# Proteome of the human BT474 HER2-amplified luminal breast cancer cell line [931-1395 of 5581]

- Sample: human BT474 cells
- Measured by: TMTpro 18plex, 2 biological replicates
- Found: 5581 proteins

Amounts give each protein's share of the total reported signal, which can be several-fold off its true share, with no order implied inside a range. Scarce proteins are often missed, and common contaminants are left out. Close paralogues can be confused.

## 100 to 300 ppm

- ACADM
- ACAT1
- ACAT2
- ACBD5
- ACO1
- ACOT7
- ACOX3
- ACSS1
- ACTR1A
- ACTR3
- ADK
- ADNP
- AGK
- AGO2
- AGR2
- AIF1L
- AK1
- AKAP9
- ALCAM
- ALOX15B
- ANP32B
- ANXA3
- ANXA7
- AP3M1
- APRT
- ARFGAP1
- ARFGAP2
- ARFIP2
- ARHGEF1
- ASAH1
- ASNS
- ASPH
- ATAD1
- ATP5PB
- ATP5PD
- ATP6V1A
- ATP6V1E1
- ATRX
- ATXN10
- BAG6
- BAIAP2L1
- BAZ1A
- BCAP31
- BLTP2
- BLVRB
- BPNT1
- BRAT1
- BRD4
- BTAF1
- BTF3
- C1QBP
- CACYBP
- CALU
- CAMK2D
- CAMSAP3
- CAPN2
- CAPZB
- CARM1
- CARMIL1
- CASK
- CASP8
- CBR3
- CDC5L
- CEBPZ
- CHAMP1
- CHERP
- CISD3
- CLIC4
- CLIP1
- CNOT9
- COG1
- COG2
- COG3
- COG4
- COG7
- COPG2
- COPS3
- COPS4
- COPS5
- CORO1C
- CPSF1
- CPSF2
- CPSF6
- CPSF7
- CRIP1
- CRYZ
- CSK
- CSNK1A1
- CTNNBL1
- CUL2
- CUL5
- CYB5R1
- CYB5R3
- CYFIP1
- CYP51A1
- DAP3
- DBN1
- DBT
- DCUN1D1
- DDOST
- DDX31
- DDX39A
- DDX54
- DERA
- DFFA
- DHCR24
- DHRS7
- DHX16
- DHX8
- DICER1
- DIP2B
- DIS3
- DNAJA1
- DNAJC11
- DRG2
- DYNLL2
- EBNA1BP2
- ECE1
- ECT2
- EEF1B2
- EFL1
- EIF2B1
- EIF2S2
- EIF2S3
- EIF3F
- EIF3J
- EIF3L
- EIF4A1
- ELAC2
- EPHX1
- EPS15L1
- ERCC3
- ERI3
- ERO1A
- ERP29
- ESF1
- EXOC2
- EXOC7
- EXOSC10
- FAHD1
- FAM3C
- FANCI
- FARP1
- FBL
- FDPS
- FEN1
- FIP1L1
- FKBP15
- FLAD1
- FOCAD
- FRYL
- FSCN1
- FUBP1
- FYTTD1
- G3BP1
- GALNT3
- GATD3B
- GCA
- GCDH
- GFM2
- GLG1
- GLS
- GLYR1
- GMDS
- GOLGA4
- GOLGA5
- GPS1
- GRHPR
- GRSF1
- GTF3C2
- GTPBP10
- H2BC20P
- HBS1L
- HDGF
- HEATR3
- HEATR5B
- HECTD1
- HEXA
- HIBADH
- HK2
- HLTF
- HM13
- HMCES
- HMGB1
- HNRNPA0
- HNRNPA1L2
- HNRNPH1
- HNRNPH3
- HSDL2
- IDH3A
- IDI1
- INTS13
- INTS7
- IPO9
- IQGAP3
- ISOC1
- ITPK1
- KDM1A
- KDM3B
- KEAP1
- KIF4A
- LAD1
- LDHB
- LGALS1
- LMAN2
- LMNB2
- LNPEP
- LONP2
- LRRC47
- LRRFIP1
- LUC7L3
- MAGT1
- MAN2A1
- MAP2K3
- MARK2
- MDC1
- ME1
- MED23
- MGST1
- MIA3
- MMS19
- MPI
- MRPL1
- MRPL15
- MRPL45
- MRPL9
- MRPS22
- MTA2
- MTCH2
- MTMR12
- MTOR
- MTPAP
- MTPN
- MVK
- MYO19
- MYO9B
- NAA25
- NAA50
- NAP1L1
- NAPG
- NAPRT
- NCLN
- NDUFA9
- NF1
- NIPBL
- NMD3
- NMRAL1
- NOC2L
- NOL11
- NPLOC4
- NQO1
- NSDHL
- NUDC
- NUDT21
- NUP107
- NUP153
- NUP188
- NUP88
- NUTF2
- NVL
- PAFAH1B1
- PANK4
- PARN
- PATL1
- PCYT2
- PDAP1
- PDIA5
- PDIA6
- PELP1
- PEX1
- PFKM
- PGM3
- PGP
- PGRMC1
- PHF3
- PHF8
- PHIP
- PIK3C2A
- PIK3C3
- PLEKHF2
- PMVK
- PNN
- POLA1
- POLD3
- POLR1A
- POLR3E
- PPAN
- PPCS
- PPM1G
- PPP1R12A
- PPP1R9B
- PRKCD
- PRODH
- PRPF19
- PRPF3
- PRPF4
- PRPS2
- PRXL2A
- PSAT1
- PSMA4
- PSMA7
- PSMB1
- PSMB2
- PSMB5
- PSMC1
- PSMC4
- PSMC5
- PSMC6
- PSMD14
- PSMD4
- PSME3
- PSME4
- PTGES3
- PTGR2
- PTRH2
- PUDP
- QDPR
- QRSL1
- RAB18
- RAB21
- RAB2A
- RAB5C
- RABGGTA
- RAC1
- RAD23B
- RAD50
- RBM14
- RBM27
- RCOR1
- RDH11
- RFC4
- RFC5
- RHOT1
- RHOT2
- RHPN2
- RMDN1
- RNASET2
- RNMT
- RPAP3
- RPL10
- RPL13
- RPL13A
- RPL15
- RPL17
- RPL19
- RPL5
- RPN2
- RPP30
- RPS10
- RPS11
- RPS15A
- RPS18
- RPS25
- RPS5
- RPS6
- RPS7
- RPS8
- RPTOR
- RRM2
- RRP1B
- RTF1
- RTF2
- RTRAF
- S100A16
- SAE1
- SAFB
- SART1
- SBDS
- SBNO1
- SCARB2
- SCRIB
- SCRN1
- SDHA
- SDSL
- SEC22B
- SEC24A
- SEC61A1
- SEPTIN7
- SKIC2
- SKP1
- SLC12A2
- SLC25A10
- SLC25A6
- SLC27A4
- SNRPA1
- SNW1
- SNX1
- SNX6
- SON
- SPAG9
- SPG7
- SPTBN2
- SRPRA
- SRPRB
- SSBP1
- SSH3
- STAM
- STAT3
- STAU2
- STT3B
- STXBP3
- SUPT6H
- SUPV3L1
- SYAP1
- TAOK3
- TBC1D15
- TBC1D9B
- TBL1XR1
- TBL2
- TBL3
- TCAF1
- TCERG1
- TES
- TFB2M
- THEM6
- THOC1
- THUMPD1
- TMOD3
- TMPO
- TMX3
- TOMM22
- TOMM34
- TOMM40
- TPD52
- TPMT
- TPT1
- TRAPPC11
- TRAPPC9
- TRIP12
- TRIP13
- TSNAX
- TTLL12
- TUBA1C
- TUBB3
- TXNDC5
- UBE2I
- UBE2L3
- UBE2M
- UBE2O
- UBE2Z
- UBE3A
- UBE3C
- UBR2
- UFD1
- UPF2
- USP24
- USP47
- UTP14A
- UTP15
- VAPA
- VIRMA
- VPS13D
- VPS25
- VPS29
- VPS4B
- VPS50
- VPS51
- WDR36
- WFS1
- XPO4
- YLPM1
- YTHDC2
- ZC3H15
- ZER1
- ZMPSTE24